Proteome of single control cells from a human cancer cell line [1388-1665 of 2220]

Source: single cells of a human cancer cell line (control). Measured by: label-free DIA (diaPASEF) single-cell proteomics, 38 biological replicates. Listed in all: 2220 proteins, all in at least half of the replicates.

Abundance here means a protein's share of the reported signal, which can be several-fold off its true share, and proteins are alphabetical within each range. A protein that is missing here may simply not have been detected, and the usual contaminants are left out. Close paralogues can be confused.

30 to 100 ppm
Acetyl-CoA carboxylase 1 (ACACA); Acetyl-CoA acetyltransferase, cytosolic (ACAT2); Apoptotic chromatin condensation inducer in the nucleus (ACIN1); Long-chain-fatty-acid--CoA ligase 1 (ACSL1); Alpha-actinin-1 (ACTN1); Adenylosuccinate lyase (ADSL); Protein ELYS (AHCTF1); S-adenosylhomocysteine hydrolase-like protein 1 (AHCYL1); Aldo-keto reductase family 1 member A1 (AKR1A1); Alpha-aminoadipic semialdehyde dehydrogenase (ALDH7A1); AP-2 complex subunit alpha-1 (AP2A1); AP-2 complex subunit alpha-2 (AP2A2); AP-3 complex subunit delta-1 (AP3D1); AP-3 complex subunit mu-1 (AP3M1); RNA helicase aquarius (AQR); Rho guanine nucleotide exchange factor 1 (ARHGEF1); Rho guanine nucleotide exchange factor 2 (ARHGEF2).
Activating signal cointegrator 1 complex subunit 3 (ASCC3); ATP synthase peripheral stalk subunit F6, mitochondrial (ATP5PF); BAG family molecular chaperone regulator 3 (BAG3); B-cell receptor-associated protein 31 (BCAP31); Flavin reductase (NADPH) (BLVRB); Ribosome biogenesis protein BRX1 homolog (BRIX1); Bystin (BYSL); UPF0488 protein C8orf33 (C8orf33); Splicing factor C9orf78 (C9orf78); Calcium-binding protein 39 (CAB39); F-actin-capping protein subunit alpha-1 (CAPZA1); Histone-arginine methyltransferase CARM1 (CARM1); Calpastatin (CAST); Cell division cycle and apoptosis regulator protein 1 (CCAR1); Coiled-coil domain-containing protein 22 (CCDC22); Coiled-coil domain-containing protein 86 (CCDC86); Parafibromin (CDC73).
Cyclin-dependent kinase 7 (CDK7); Cilia- and flagella-associated protein 20 (CFAP20); Calcium homeostasis endoplasmic reticulum protein (CHERP); ATP-dependent Clp protease proteolytic subunit, mitochondrial (CLPP); Clathrin light chain A (CLTA); Cap-specific mRNA (nucleoside-2'-O-)-methyltransferase 1 (CMTR1); CCR4-NOT transcription complex subunit 9 (CNOT9); Procollagen galactosyltransferase 1 (COLGALT1); Coatomer subunit epsilon (COPE); COP9 signalosome complex subunit 5 (COPS5); COP9 signalosome complex subunit 7a (COPS7A); Oxygen-dependent coproporphyrinogen-III oxidase, mitochondrial (CPOX); Cleavage and polyadenylation specificity factor subunit 7 (CPSF7); Cleavage stimulation factor subunit 2 (CSTF2); Beta-catenin-like protein 1 (CTNNBL1); Pre-mRNA-splicing factor CWC22 homolog (CWC22); Lanosterol 14-alpha demethylase (CYP51A1).
DDB1- and CUL4-associated factor 13 (DCAF13); Dynactin subunit 1 (DCTN1); Dynactin subunit 2 (DCTN2); D-dopachrome decarboxylase (DDT); ATP-dependent RNA helicase DDX25 (DDX25); ATP-dependent RNA helicase DDX50 (DDX50); ATP-dependent RNA helicase DHX29 (DHX29); ATP-dependent RNA helicase DHX30 (DHX30); DnaJ homolog subfamily B member 11 (DNAJB11); Dipeptidyl peptidase 3 (DPP3); Protein Dr1 (DR1); Cytoplasmic dynein 1 intermediate chain 2 (DYNC1I2); Dynein light chain roadblock-type 1 (DYNLRB1); Egl nine homolog 1 (EGLN1); Translation initiation factor eIF2B subunit beta (EIF2B2); Translation initiation factor eIF2B subunit epsilon (EIF2B5); Elongator complex protein 3 (ELP3).
Erlin-2 (ERLIN2); ERO1-like protein alpha (ERO1A); S-formylglutathione hydrolase (ESD); Extended synaptotagmin-1 (ESYT1); Exosome complex component MTR3 (EXOSC6); Exosome complex component RRP45 (EXOSC9); Protein FAM91A1 (FAM91A1); Fatty acyl-CoA reductase 1 (FAR1); Pre-mRNA 3'-end-processing factor FIP1 (FIP1L1); Mitochondrial fission 1 protein (FIS1); RNA-binding protein FXR2 (FXR2); Gamma-aminobutyric acid receptor-associated protein-like 2 (GABARAPL2); Gem-associated protein 4 (GEMIN4); GDP-L-fucose synthase (GFUS); Gamma-glutamyl hydrolase (GGH); PDZ domain-containing protein GIPC1 (GIPC1); Mannose-1-phosphate guanylyltransferase regulatory subunit alpha (GMPPA).
Glucosamine-6-phosphate deaminase 2 (GNPDA2); Glycerol-3-phosphate dehydrogenase, mitochondrial (GPD2); Glutamate-rich WD repeat-containing protein 1 (GRWD1); Glutathione S-transferase Mu 3 (GSTM3); Transcription initiation factor IIE subunit beta (GTF2E2); HBS1-like protein (HBS1L); Heme-binding protein 1 (HEBP1); Protein HGH1 homolog (HGH1); HLA class I histocompatibility antigen, A alpha chain (HLA-A); High mobility group nucleosome-binding domain-containing protein 5 (HMGN5); Heterogeneous nuclear ribonucleoprotein L-like (HNRNPLL); Heterogeneous nuclear ribonucleoprotein U-like protein 2 (HNRNPUL2); Heterochromatin protein 1-binding protein 3 (HP1BP3); Hippocalcin-like protein 1 (HPCAL1); Heat shock 70 kDa protein 4L (HSPA4L); Hypoxia up-regulated protein 1 (HYOU1); Huntingtin-interacting protein K (HYPK).
Isocitrate dehydrogenase [NAD] subunit beta, mitochondrial (IDH3B); Interferon-related developmental regulator 2 (IFRD2); U3 small nucleolar ribonucleoprotein protein IMP4 (IMP4); Importin-5 (IPO5); Importin-7 (IPO7); Kinesin light chain 1 (KLC1); Kelch domain-containing protein 4 (KLHDC4); Importin subunit alpha-7 (KPNA6); La-related protein 7 (LARP7); Lon protease homolog, mitochondrial (LONP1); Leucine-rich repeat flightless-interacting protein 1 (LRRFIP1); Protein LTV1 homolog (LTV1); Cell growth-regulating nucleolar protein (LYAR); Melanoma-associated antigen D1 (MAGED1); MAP kinase-activated protein kinase 3 (MAPKAPK3); MARCKS-related protein (MARCKSL1); Methionine--tRNA ligase, cytoplasmic (MARS1).
Malectin (MLEC); DNA-3-methyladenine glycosylase (MPG); Large ribosomal subunit protein bL12m (MRPL12); Magnesium transporter MRS2 homolog, mitochondrial (MRS2); Metastasis-associated protein MTA1 (MTA1); Monofunctional C1-tetrahydrofolate synthase, mitochondrial (MTHFD1L); c-Myc-binding protein (MYCBP); Unconventional myosin-Ib (MYO1B); Unconventional myosin-Ie (MYO1E); N-alpha-acetyltransferase 35, NatC auxiliary subunit (NAA35); N-acetyl-D-glucosamine kinase (NAGK); N-acetylneuraminate-9-phosphate synthase (NANS); Condensin complex subunit 2 (NCAPH); Cytochrome c oxidase subunit NDUFA4 (NDUFA4); NADH dehydrogenase [ubiquinone] 1 alpha subcomplex subunit 8 (NDUFA8); NADH dehydrogenase [ubiquinone] flavoprotein 2, mitochondrial (NDUFV2); Negative elongation factor B (NELFB).
MKI67 FHA domain-interacting nucleolar phosphoprotein (NIFK); Nucleolar protein 11 (NOL11); FMR1-interacting protein NUFIP2 (NUFIP2); Nuclear pore complex protein Nup107 (NUP107); Nuclear pore complex protein Nup214 (NUP214); Nucleoporin p54 (NUP54); Nuclear pore glycoprotein p62 (NUP62); UDP-N-acetylglucosamine--peptide N-acetylglucosaminyltransferase 110 kDa subunit (OGT); Origin recognition complex subunit 1 (ORC1); Oxysterol-binding protein 1 (OSBP); Deubiquitinase OTUD6B (OTUD6B); Succinyl-CoA:3-ketoacid coenzyme A transferase 1, mitochondrial (OXCT1); RNA polymerase II-associated factor 1 homolog (PAF1); p21-activated protein kinase-interacting protein 1 (PAK1IP1); Protein PALS2 (PALS2); Alpha-parvin (PARVA); Lymphokine-activated killer T-cell-originated protein kinase (PBK).
Programmed cell death protein 6 (PDCD6); Astrocytic phosphoprotein PEA-15 (PEA15); Phosphoribosylformylglycinamidine synthase (PFAS); Prefoldin subunit 6 (PFDN6); ATP-dependent 6-phosphofructokinase, liver type (PFKL); Profilin-2 (PFN2); Phosphopentomutase (PGM2); Phosphorylated adapter RNA export protein (PHAX); PHD finger protein 6 (PHF6); Phosphatidylinositol-binding clathrin assembly protein (PICALM); Perilipin-3 (PLIN3); Polyribonucleotide nucleotidyltransferase 1, mitochondrial (PNPT1); Protein POF1B (POF1B); DNA polymerase alpha catalytic subunit (POLA1); DNA-directed RNA polymerase II subunit RPB1 (POLR2A); DNA-directed RNA polymerases I, II, and III subunit RPABC3 (POLR2H); Peptidyl-prolyl cis-trans isomerase-like 1 (PPIL1).
Serine/threonine-protein phosphatase 2A catalytic subunit beta isoform (PPP2CB); Serine/threonine-protein phosphatase 2A 56 kDa regulatory subunit delta isoform (PPP2R5D); Peptidylprolyl isomerase domain and WD repeat-containing protein 1 (PPWD1); cAMP-dependent protein kinase type I-alpha regulatory subunit (PRKAR1A); U4/U6 small nuclear ribonucleoprotein Prp3 (PRPF3); U4/U6 small nuclear ribonucleoprotein Prp4 (PRPF4); Protein PRRC2C (PRRC2C); Tyrosine-protein phosphatase non-receptor type 1 (PTPN1); Pumilio homolog 1 (PUM1); Pyrroline-5-carboxylate reductase 3 (PYCR3); Ras-related protein Rab-5A (RAB5A); Ras-related protein Ral-B (RALB); RNA-binding protein 10 (RBM10); RNA-binding protein 12B (RBM12B); Reticulocalbin-1 (RCN1); Transcription factor p65 (RELA); Rho-related GTP-binding protein RhoG (RHOG).
Chaperone Ric-8A (RIC8A); Ribosomal oxygenase 2 (RIOX2); Receptor-interacting serine/threonine-protein kinase 2 (RIPK2); E3 ubiquitin-protein ligase BRE1A (RNF20); Replication protein A 32 kDa subunit (RPA2); Replication protein A 14 kDa subunit (RPA3); RNA polymerase II-associated protein 3 (RPAP3); Ribosome production factor 2 homolog (RPF2); Ribosomal protein uL30-like (RPL7L1); RRP12-like protein (RRP12); RWD domain-containing protein 4 (RWDD4); Protein S100-A16 (S100A16); Scaffold attachment factor B1 (SAFB); Sterol carrier protein 2 (SCP2); Succinate dehydrogenase [ubiquinone] iron-sulfur subunit, mitochondrial (SDHB); Protein transport protein Sec24C (SEC24C); Actin-histidine N-methyltransferase (SETD3).
Sideroflexin-1 (SFXN1); Small glutamine-rich tetratricopeptide repeat-containing protein alpha (SGTA); S-phase kinase-associated protein 1 (SKP1); ADP/ATP translocase 3 (SLC25A6); Solute carrier family 2, facilitated glucose transporter member 1 (SLC2A1); Kanadaptin (SLC4A1AP); Stromal membrane-associated protein 2 (SMAP2); Structural maintenance of chromosomes protein 3 (SMC3); WD40 repeat-containing protein SMU1 (SMU1); E3 ubiquitin-protein ligase SMURF2 (SMURF2); Sorting nexin-27 (SNX27); Protein SON (SON); C-Jun-amino-terminal kinase-interacting protein 4 (SPAG9); 28S rRNA (uridine-N(3))-methyltransferase (SPOUT1); Sepiapterin reductase (SPR); Proto-oncogene tyrosine-protein kinase Src (SRC); Serum response factor-binding protein 1 (SRFBP1).
Signal recognition particle subunit SRP72 (SRP72); SRSF protein kinase 1 (SRPK1); Signal recognition particle receptor subunit alpha (SRPRA); Signal recognition particle receptor subunit beta (SRPRB); Sulfiredoxin-1 (SRXN1); Signal transducer and activator of transcription 1-alpha/beta (STAT1); Serine/threonine-protein kinase 38 (STK38); Serine/threonine-protein kinase 4 (STK4); Protein SGT1 homolog (SUGT1); Transcription elongation factor SPT6 (SUPT6H); Synapse-associated protein 1 (SYAP1); TBC1 domain family member 4 (TBC1D4); Tubulin-specific chaperone C (TBCC); Transducin beta-like protein 3 (TBL3); THO complex subunit 6 (THOC6); Thymocyte nuclear protein 1 (THYN1); Mitochondrial import inner membrane translocase subunit TIM50 (TIMM50).
Tight junction protein 1 (TJP1); Transmembrane protein 33 (TMEM33); Lamina-associated polypeptide 2, isoforms beta/gamma (TMPO); Mitochondrial import receptor subunit TOM70 (TOMM70); DNA topoisomerase 2-alpha (TOP2A); Tripeptidyl-peptidase 2 (TPP2); E3 ubiquitin/ISG15 ligase TRIM25 (TRIM25); E3 ubiquitin-protein ligase TRIM33 (TRIM33); Tripartite motif-containing protein 72 (TRIM72); E3 ubiquitin-protein ligase TRIP12 (TRIP12); tRNA-splicing endonuclease subunit Sen34 (TSEN34); Translin (TSN); Tetratricopeptide repeat protein 1 (TTC1); TELO2-interacting protein 1 homolog (TTI1); Tubulin alpha-3C chain (TUBA3C/TUBA3D); Thioredoxin domain-containing protein 12 (TXNDC12); tRNA wybutosine-synthesizing protein 3 homolog (TYW3).
Ubiquitin-like modifier-activating enzyme 6 (UBA6); Ubiquitin-protein ligase E3C (UBE3C); Ubiquitin domain-containing protein UBFD1 (UBFD1); E3 ubiquitin-protein ligase UHRF1 (UHRF1); Regulator of nonsense transcripts 2 (UPF2); Cytochrome b-c1 complex subunit 7 (UQCRB); Cytochrome b-c1 complex subunit 2, mitochondrial (UQCRC2); Ubiquitin carboxyl-terminal hydrolase 39 (USP39); Ubiquitin carboxyl-terminal hydrolase 5 (USP5); Guanine nucleotide exchange factor VAV2 (VAV2); Prefoldin subunit 3 (VBP1); Vacuolar protein sorting-associated protein 26A (VPS26A); Vacuolar protein sorting-associated protein 28 homolog (VPS28); Actin-binding protein WASF2 (WASF2); WW domain-binding protein 11 (WBP11); WD repeat-containing protein 48 (WDR48); Methylosome protein WDR77 (WDR77).
WAS/WASL-interacting protein family member 2 (WIPF2); Exportin-1 (XPO1); Synaptobrevin homolog YKT6 (YKT6); YTH domain-containing protein 1 (YTHDC1); Zinc finger CCCH-type antiviral protein 1 (ZC3HAV1); Cytoplasmic 60S subunit biogenesis factor ZNF622 (ZNF622).